FKBP3 (peptidylprolyl isomerase), Sus scrofa [I3LR51]

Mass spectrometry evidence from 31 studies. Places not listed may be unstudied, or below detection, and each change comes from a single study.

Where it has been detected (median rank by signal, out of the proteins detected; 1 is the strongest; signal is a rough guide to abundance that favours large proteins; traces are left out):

- skeletal muscle  #92 of 780 (1 study)
- left ventricle  #360 of 5000 (1 study)
- skeletal muscle  #240 of 1900 (2 studies, 220 to 250)
- pancreatic ductal organoids  #520 of 8300 (1 study)
- fermented sausage (Sus scrofa with Lactococcus lactis)  #260 of 1900 (1 study)
- right ventricle  #460 of 5000 (1 study)
- longissimus dorsi muscle  #480 of 5100 (1 study)
- pituitary gland  #650 of 6400 (1 study)
- right atrium  #620 of 5200 (1 study)
- left atrium  #640 of 5200 (1 study)
- heart left ventricle  #490 of 2400 (2 studies, 460 to 510)
- pancreas  #890 of 6500 (2 studies, 750 to 1000)
- cerebral cortex  #820 of 4600 (1 study)
- airway leukocytes  #760 of 2400 (1 study)
- lung  #830 of 2800 (2 studies, 480 to 1200)
- lung  #1100 of 4200 (2 studies, 690 to 1400)
- endometrium  #1200 of 5100 (1 study)
- heart  #870 of 2400 (1 study)
- jejunum  #650 of 1300 (1 study)
- vocal fold  #720 of 1600 (1 study)
- heart  #670 of 1400 (1 study)
- jejunum (Sus scrofa domesticus with Porcine epidemic diarrhea virus)  #640 of 1300 (1 study)
- IPEC-J2 cells (Sus scrofa with Salmonella enterica)  #840 of 2100 (1 study)
- lung lower lobe  #1100 of 3200 (1 study)
- duodenum  #1100 of 3500 (1 study)
- caudate nucleus  #1400 of 5100 (1 study)
- liver  #1200 of 3700 (2 studies, 1100 to 1200)
- lung upper lobe  #1100 of 2900 (1 study)
- ileum  #1200 of 3300 (1 study)
- kidney  #1200 of 3300 (1 study)
- distal colon  #1400 of 3200 (1 study)
- cecum  #1500 of 3500 (1 study)
- breast  #1200 of 2200 (1 study)
- IPEC-J2 cells  #1200 of 2000 (1 study)
- peripheral blood mononuclear cells  #1500 of 2800 (1 study)
- stomach pylorus  #1700 of 3000 (1 study)
- stomach fundus  #1600 of 2400 (1 study)
- proximal colon  #2000 of 3500 (1 study)
- jejunum  #2100 of 3500 (1 study)
- anterior pituitary cells  #2900 of 6400 (1 study)

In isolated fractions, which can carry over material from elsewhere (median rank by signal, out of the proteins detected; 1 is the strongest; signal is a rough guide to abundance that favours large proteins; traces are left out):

- seminal plasma, extracellular vesicles  #380 of 1800 (1 study)

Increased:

- 6 months vs 0 months old, large-body Lijiang pigs [longissimus dorsi muscle of large-body Lijiang pigs]: 2.4× (n=3)
- 6 months vs 0 months old, small-body Lijiang pigs [longissimus dorsi muscle of small-body Lijiang pigs]: 1.7× (n=3)